PCYT1A Choline-phosphate cytidylyltransferase A, Homo sapiens (entries 1 to 283 of 849)

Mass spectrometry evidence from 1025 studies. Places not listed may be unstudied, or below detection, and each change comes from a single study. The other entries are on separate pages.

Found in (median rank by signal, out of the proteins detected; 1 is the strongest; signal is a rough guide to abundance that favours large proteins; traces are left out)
anterior lens capsule: #290 of 5500 (1 study)
endothelial colony forming cells: #580 of 8300 (1 study)
iPSC-derived cardioids: #500 of 4600 (1 study)
MUTZ-3 cells: #560 of 4200 (1 study)
HMy2.C1R cells: #830 of 7700 (1 study)
pericytes (Homo sapiens with Human immunodeficiency virus 1 with Severe acute respiratory syndrome coronavirus 2): #780 of 6500 (1 study)
pericytes (Homo sapiens with Severe acute respiratory syndrome coronavirus 2): #810 of 6500 (1 study)
EBC-1 cells: #750 of 5000 (2 studies, 510 to 1000)
EA.hy926 cells: #970 of 7900 (2 studies, 850 to 1100)
fibroblasts (Homo sapiens with Murine respirovirus): #960 of 7300 (1 study)
SW1463 cells: #1100 of 8600 (1 study)
Ishikawa cells: #860 of 5400 (2 studies, 600 to 1100)
intestine: #580 of 2400 (2 studies, 500 to 670)
DU145 cells: #950 of 6200 (2 studies, 800 to 1100)
KM12L4a cells: #910 of 5600 (1 study)
leukemic stem/progenitor cells: #1100 of 7800 (1 study)
mobilized peripheral blood CD34+ cells: #1200 of 8300 (1 study)
pericytes: #1000 of 6500 (1 study)
bile duct: #880 of 4600 (1 study)
organotypic epidermis: #1100 of 6700 (1 study)
kidney organoids: #770 of 3500 (1 study)
tumor-associated macrophages: #900 of 4700 (2 studies, 560 to 1200)
oral squamous cell carcinoma: #890 of 4600 (1 study)
OV81.2 cells: #1100 of 7200 (1 study)
T47D cells: #870 of 4300 (8 studies, middle half 740 to 1100)
MFM223 and MDA-MB-231 cells: #1100 of 6900 (1 study)
metastatic tumor: #620 of 2100 (1 study)
pancreatic neuroendocrine neoplasm: #1100 of 7000 (1 study)
pancreatic cancer cells: #1100 of 6300 (3 studies, 1000 to 1300)
urothelial cells: #1200 of 7500 (1 study)
urothelial cells (Homo sapiens with BK polyomavirus): #1200 of 7500 (1 study)
Panc-1 cells: #1100 of 5900 (7 studies, 930 to 1300)
SW480 and SW620 cells: #860 of 3700 (1 study)
KMS-34 cells: #980 of 4700 (1 study)
astrocytes (Homo sapiens with Human immunodeficiency virus 1 with Severe acute respiratory syndrome coronavirus 2): #1100 of 5600 (1 study)
intermediate monocytes: #940 of 4100 (1 study)
MIA PaCa-2 cells: #1100 of 5200 (11 studies, middle half 970 to 1200)
lung microvascular endothelial cells: #990 of 4600 (1 study)
MM.1S cells: #1100 of 5600 (8 studies, middle half 850 to 1500)
cervical squamous cell carcinoma cells: #1200 of 6300 (1 study)
astrocytes (Homo sapiens with Severe acute respiratory syndrome coronavirus 2): #1100 of 5600 (1 study)
A-498 cells: #1300 of 7400 (1 study)
H441 cells: #1300 of 7700 (2 studies, 1100 to 1500)
microglia: #1300 of 7200 (1 study)
LX-2 cells: #1300 of 7300 (2 studies)
articular chondrocytes: #1300 of 7200 (1 study)
type 2 skeletal muscle fibers: #660 of 1900 (1 study)
SCC-25 cells: #870 of 3300 (1 study)
cancer cell lines: #1300 of 6900 (2 studies, 1000 to 1500)
GSC456 glioblastoma stem cells: #1300 of 7000 (1 study)
small airway: #790 of 2600 (1 study)
SNU-387 cells: #1200 of 6300 (2 studies, 600 to 1900)
IMR-90 cells: #1400 of 7500 (1 study)
type 1 skeletal muscle fibers: #680 of 1900 (1 study)
SW620 cells: #1300 of 6700 (4 studies, 860 to 2000)
pleura: #1200 of 5500 (1 study)
Huh7 cells (Homo sapiens with SARS coronavirus): #1300 of 6500 (1 study)
HEL cells: #1200 of 5500 (1 study)
KM12C cells: #1300 of 6800 (1 study)
kidney tubules: #1100 of 5000 (1 study)
BJ-5ta cells: #1300 of 6400 (1 study)
MCF7 and T47D cells: #1400 of 7400 (1 study)
iPSC-derived astrocytes (Homo sapiens with JC polyomavirus): #1400 of 7600 (1 study)
jejunal enterocytes: #1300 of 6200 (1 study)
TEX cells: #1300 of 6800 (1 study)
skin organoid epidermis: #1400 of 7100 (1 study)
tumor: #1300 of 6200 (1 study)
RPMI-8226 cells: #1300 of 6200 (2 studies, 1000 to 1600)
Huh7 cells (Homo sapiens with MERS coronavirus): #1400 of 6900 (1 study)
SU.86.86 cells: #1500 of 7900 (1 study)
DAOY cells: #1300 of 5900 (2 studies, 910 to 1700)
bronchoalveolar lavage fluid: #1200 of 4600 (1 study)
THP-1 cells (Homo sapiens with Semliki Forest virus): #1200 of 4900 (1 study)
SCaBER cells: #1300 of 5400 (1 study)
melanoma: #1500 of 7300 (3 studies, 870 to 2000)
THP-1 cells (Homo sapiens with Mycobacterium marinum): #950 of 3100 (1 study)
colon organoids: #1500 of 7500 (1 study)
iPSC-derived microglia: #1400 of 6500 (3 studies, 1400 to 2000)
SW480 cells: #1500 of 6900 (7 studies, 750 to 1900)
iPSC-derived cardiomyocytes: #1400 of 6100 (6 studies, 1200 to 2900)
Merkel cell carcinoma xenograft tumor (Homo sapiens with Mus musculus): #1800 of 11000 (1 study)
dermal lymphatic endothelial cells: #1200 of 4600 (1 study)
MD55A3 cells: #1600 of 7700 (1 study)
HFFF2 cells: #1400 of 6700 (1 study)
skull bone marrow: #1200 of 4300 (1 study)
T2 cells: #1200 of 4700 (1 study)
epidermis: #910 of 2600 (1 study)
SK-MEL-2 cells: #1400 of 6600 (1 study)
lung endothelial cells: #1700 of 8500 (1 study)
iPSC-derived retinal pigment epithelium: #1600 of 7600 (1 study)
U251 cells: #1500 of 6600 (2 studies, 1100 to 1900)
fibroblasts: #1500 of 6800 (5 studies, 960 to 3100)
cardiac endothelial cells: #1700 of 8400 (1 study)
Hs 578T cells: #1400 of 5600 (2 studies, 740 to 2000)
blood outgrowth endothelial cells: #1700 of 8300 (1 study)
HFFF2 cells (Homo sapiens with Human betaherpesvirus 5): #1500 of 6800 (1 study)
patient-derived glioblastoma cells: #1200 of 4100 (1 study)
AMO-1 cells: #1200 of 3900 (2 studies, 1100 to 1200)
embryoid bodies: #1600 of 7200 (1 study)
MelJuSo cells: #1500 of 6700 (1 study)
WI-38 cells: #940 of 2500 (1 study)
head and neck squamous cell carcinoma tumor: #1800 of 9200 (1 study)
kidney endothelial cells: #1700 of 8500 (1 study)
HPAF-II cells: #1200 of 3800 (2 studies, 1100 to 1200)
SCC61 cells: #1100 of 3300 (1 study)
VL-17A cells: #1500 of 6100 (1 study)
brown adipocytes: #1000 of 3100 (1 study)
retinal pigment epithelium: #1600 of 7100 (1 study)
CD8+ CAR-T cells: #1500 of 6400 (1 study)
MCF-7 cells: #1300 of 4600 (30 studies, middle half 1000 to 1500)
liver metastasis: #1600 of 7000 (1 study)
Huh7 cells (Homo sapiens with Zika virus): #810 of 1800 (1 study)
AC16 cells: #1500 of 6500 (2 studies)
B cells: #1300 of 4900 (2 studies, 1200 to 1500)
BEAS-2B cells: #1400 of 5100 (2 studies, 1100 to 1700)
HaCaT cells: #1300 of 4900 (6 studies, 850 to 2400)
osteoblasts: #1600 of 7100 (1 study)
THP-1 macrophages: #1400 of 5200 (8 studies, middle half 1200 to 1500)
lymphoma cell lines: #1900 of 9100 (1 study)
SaOS-2 cells: #1600 of 7000 (1 study)
KURAMOCHI cells: #1400 of 5100 (1 study)
ileum: #1200 of 3500 (1 study)
OCI-Ly1 cells: #1800 of 7900 (1 study)
oral squamous cell carcinoma tissue: #820 of 1700 (1 study)
Huh7 cells (Homo sapiens with Poliovirus): #840 of 1800 (1 study)
brain endothelial cells: #1800 of 8500 (1 study)
metastatic pancreatic ductal adenocarcinoma tumor: #1700 of 7000 (1 study)
C3A cells: #1200 of 3400 (1 study)
glioma stem cells: #1700 of 7000 (3 studies, 1600 to 3600)
hCMEC/D3 cells: #1500 of 5500 (2 studies, 1200 to 1800)
PSN1 cells: #1900 of 8900 (1 study)
aortic smooth muscle cells: #1500 of 5300 (1 study)
prostate cancer cells: #1800 of 8400 (2 studies, 1300 to 2400)
CHP-212 cells: #880 of 1900 (1 study)
memory T cells: #1500 of 5500 (1 study)
COR-L24 cells: #1900 of 8500 (1 study)
luminal progenitor cells: #1600 of 5800 (1 study)
cancer-associated fibroblasts: #1700 of 6700 (2 studies, 1200 to 2100)
renal proximal tubular epithelial cells: #1800 of 7500 (1 study)
naive pluripotent stem cells: #1300 of 4300 (1 study)
OKF6/TERT1 cells: #1300 of 4100 (1 study)
bronchial epithelial cells (Homo sapiens with Severe acute respiratory syndrome-related coronavirus): #1500 of 5400 (1 study)
U-87 MG cells: #1800 of 7900 (2 studies, 1500 to 2100)
GAMG cells: #1700 of 7000 (2 studies, 1500 to 2000)
brain microvascular endothelial cells: #1400 of 4900 (5 studies, 1200 to 1600)
placenta barrier model: #1700 of 7000 (1 study)
jejunal mucosa: #1700 of 6400 (1 study)
umbilical vein endothelial cells: #1500 of 5400 (5 studies, 1300 to 1800)
NCI-H1975 cells: #1500 of 5500 (2 studies, 1300 to 1800)
BJ fibroblasts: #1000 of 2500 (1 study)
dermal fibroblasts: #1500 of 5300 (10 studies, middle half 1200 to 1800)
liver endothelial cells: #1900 of 8400 (1 study)
H1299 cells: #1800 of 7300 (3 studies, 1000 to 2600)
SK-MEL-147 cells: #1900 of 8000 (1 study)
skin fibroblasts: #1400 of 4300 (8 studies, middle half 1200 to 1600)
ovarian tumor: #1800 of 7300 (3 studies, 1200 to 2200)
right atrium: #1500 of 5200 (2 studies, 1400 to 1700)
A2780 cells: #1800 of 7300 (3 studies, 1300 to 2700)
cholangiocytes: #1800 of 7500 (1 study)
transplanted colon organoids: #1500 of 4700 (1 study)
monocyte-derived macrophages: #1400 of 4300 (9 studies, middle half 1000 to 1400)
pancreatic cancer cell lines: #1300 of 3500 (1 study)
fibroblasts (Homo sapiens with human cytomegalovirus): #1700 of 6600 (1 study)
CaOV3 cells: #1500 of 5000 (1 study)
A431 cells: #1700 of 6200 (4 studies, 1200 to 1800)
midbrain organoids: #1700 of 6300 (1 study)
keratinocytes: #1400 of 4000 (5 studies, 1000 to 1400)
HEL92.1.7 cells: #1600 of 5800 (1 study)
JSQ-3 cells: #1200 of 3300 (1 study)
KYSE-270 cells: #2000 of 8300 (1 study)
chronic lymphocytic leukemia cells: #1300 of 3800 (3 studies, 1200 to 1900)
olfactory neuroepithelial cells: #1200 of 2900 (1 study)
CD4+CCR6+ T cells: #1500 of 5000 (1 study)
colorectal adenoma: #1600 of 5200 (2 studies, 1500 to 1600)
bronchial epithelial cells: #1300 of 3600 (2 studies, 960 to 1600)
cartilage chondrocytes: #1200 of 3100 (1 study)
PANC-1 and stellate cell co-culture: #1000 of 2200 (1 study)
iPSC-derived macrophages: #1600 of 5300 (3 studies, 1300 to 1600)
NIH:OVCAR-3 cells: #1500 of 4900 (1 study)
SET-2 cells: #1700 of 5900 (1 study)
HLE-B3 cells: #1500 of 4600 (1 study)
sperm: #1500 of 4500 (6 studies, 920 to 3400)
OCI-AML2 cells: #1600 of 5200 (2 studies, 1500 to 1600)
tonsil: #1500 of 5000 (1 study)
iPSC-derived myoblasts: #1700 of 5700 (1 study)
HT-1080 cells: #1600 of 5000 (5 studies, 1300 to 3100)
1BR3-hTERT cells: #1900 of 7400 (1 study)
astrocytes: #1400 of 4000 (3 studies, 1200 to 1400)
breast: #1700 of 5900 (3 studies, 1600 to 4100)
Purkinje cells: #1300 of 3400 (1 study)
esophagus: #1700 of 5900 (2 studies, 1300 to 2100)
OVSAHO cells: #1600 of 5000 (1 study)
renal proximal tubular epithelial cells (Homo sapiens with BK polyomavirus): #1900 of 7500 (1 study)
breast tumor: #1500 of 4600 (5 studies, 1000 to 2600)
BT-549 cells: #1900 of 7000 (3 studies, 1200 to 3000)
peripheral blood AML blasts: #1700 of 5500 (1 study)
peripheral blood leukemia cells: #1700 of 5600 (3 studies, 1600 to 1700)
bronchial epithelial cells (Homo sapiens with Severe acute respiratory syndrome coronavirus 2): #1600 of 5400 (1 study)
HaCaT cells (Homo sapiens with Human alphaherpesvirus 1): #1700 of 5800 (1 study)
BLM cells: #2000 of 7700 (1 study)
pancreatic tumor: #2000 of 7600 (3 studies, 1700 to 2800)
lung: #1700 of 5800 (5 studies, 1100 to 2100)
AGS cells: #1700 of 5300 (3 studies, 1600 to 2600)
coronary artery endothelial cells: #1400 of 3900 (4 studies, 640 to 1800)
synovial fibroblasts: #1800 of 6000 (1 study)
H1975 cells: #1300 of 3000 (1 study)
monocytes: #1200 of 2900 (4 studies, 910 to 1500)
RKO cells: #1700 of 5600 (8 studies, middle half 1600 to 2000)
PNT1A cells: #1700 of 5300 (1 study)
MDA-MB-415 cells: #1500 of 4000 (1 study)
fibroblasts (Homo sapiens with Human betaherpesvirus 5): #1900 of 6900 (1 study)
SNU-C5 cells (Homo sapiens with Escherichia coli): #2200 of 9100 (1 study)
aortic endothelial cells: #1800 of 6100 (2 studies, 1700 to 1900)
differentiated neural progenitor cells: #1800 of 5900 (1 study)
KGN cells: #1500 of 4100 (3 studies, 1300 to 1800)
KM12 cells: #1700 of 5500 (2 studies, 840 to 2600)
glioblastoma cells: #1900 of 6400 (5 studies, 1300 to 2400)
induced hepatocytes: #1800 of 5900 (1 study)
T cells: #1400 of 3900 (6 studies, 1200 to 1900)
subcutaneous adipose tissue: #1600 of 4800 (2 studies, 1200 to 2000)
kidney tubular epithelial cells: #2200 of 9200 (1 study)
KM12SM cells: #1900 of 6700 (1 study)
RD cells (Homo sapiens with Enterovirus A71): #1200 of 2600 (1 study)
monocytes (Homo sapiens with Zika virus): #1300 of 2800 (1 study)
H1792 cells: #1300 of 2900 (1 study)
gingival fibroblasts (Homo sapiens with Human alphaherpesvirus 1): #1700 of 5200 (1 study)
lymphoblastoid cells: #1400 of 3600 (2 studies, 1300 to 1500)
HGEK-16 gingival keratinocytes (Homo sapiens with Aggregatibacter aphrophilus with Aggregatibacter actinomycetemcomitans): #1400 of 3300 (1 study)
mesenchymal stem cells: #1600 of 4800 (4 studies, 1400 to 2400)
OE33 cells: #1600 of 4600 (2 studies, 1400 to 1800)
OPM-2 cells: #2100 of 8100 (1 study)
SNU-C5 cells: #2100 of 8000 (1 study)
Ewing sarcoma xenograft tumors (Homo sapiens with Mus musculus): #1800 of 5600 (1 study)
trophoblast stem cells: #1700 of 5200 (2 studies, 1500 to 1900)
skin-derived mast cells: #1500 of 4100 (1 study)
VCaP cells: #2000 of 7100 (1 study)
DKFZ-BT40 cells: #1800 of 5600 (1 study)
CD34+ hematopoietic stem/progenitor cells: #2000 of 7000 (1 study)
BT40 cells: #1600 of 4600 (1 study)
SK-BR-3 cells: #1800 of 5700 (2 studies, 1200 to 2400)
ES-2 cells: #1700 of 4800 (1 study)
coronary artery smooth muscle cells: #1400 of 3600 (2 studies, 1200 to 1700)
bladder cancer cell lines: #1700 of 4900 (1 study)
limbal epithelial stem cells: #1500 of 4100 (1 study)
SiHa cells (Homo sapiens with Human papillomavirus type 16): #1500 of 3900 (1 study)
HepAD38 cells: #1600 of 4400 (1 study)
SeAx cells: #1400 of 3500 (1 study)
glomerulus: #1300 of 2900 (2 studies, 1200 to 1400)
UM-UC-3 cells: #1600 of 4100 (2 studies)
ReN-derived astrocytes: #1200 of 2300 (1 study)
meibomian gland carcinoma cells: #1500 of 3800 (1 study)
Huh7 cells: #2000 of 7000 (12 studies, middle half 1100 to 2700)
kidney tubulointerstitium: #2000 of 6800 (1 study)
HFFF-TERT fibroblasts (Homo sapiens with human cytomegalovirus): #1900 of 5800 (1 study)
liver spheroids: #1900 of 5900 (1 study)
myocardium: #1300 of 2800 (1 study)
SW48 cells: #1400 of 3400 (1 study)
mesangial cells: #2000 of 6800 (1 study)
SK-MEL-28 cells: #2100 of 7000 (2 studies, 2000 to 2100)
colon: #1600 of 4400 (6 studies, 1400 to 2300)
HFF-1 cells: #1700 of 4700 (4 studies, 1500 to 4200)
naive T cells: #1800 of 5400 (1 study)
HGEK-16 gingival keratinocytes (Homo sapiens with Aggregatibacter aphrophilus): #1400 of 3300 (1 study)
Huh7 cells (Homo sapiens with Dengue virus): #1100 of 1800 (1 study)
LPS141 cells: #2000 of 6600 (1 study)
mature monocyte-derived dendritic cells (Homo sapiens with human herpesvirus 1): #1500 of 3800 (1 study)
UT-7 cells: #1900 of 5900 (1 study)
T-ALL cells: #2200 of 7500 (1 study)
HBEC3-KT cells: #1700 of 4600 (1 study)
hematopoietic stem cells: #1500 of 3500 (1 study)
bone marrow stromal stem cells: #1500 of 3700 (1 study)
AML blasts: #1900 of 5800 (2 studies, 1500 to 2300)
stratum corneum: #1500 of 3500 (1 study)
HUVEC-CS cells: #1900 of 5900 (1 study)
HPNE cells: #1800 of 4900 (1 study)
cardiac fibroblasts: #1400 of 3200 (2 studies)
LNCaP cells: #2000 of 6300 (5 studies, 970 to 3000)
low-grade serous ovarian carcinoma cell lines: #1900 of 5500 (1 study)
tumor pericytes: #1900 of 5600 (1 study)
ME-1 cells: #1900 of 5800 (1 study)
RC-K8 cells: #2200 of 7800 (1 study)
LS180 cells: #2600 of 11000 (1 study)
hTERT-BJ-5ta fibroblasts: #1200 of 2300 (1 study)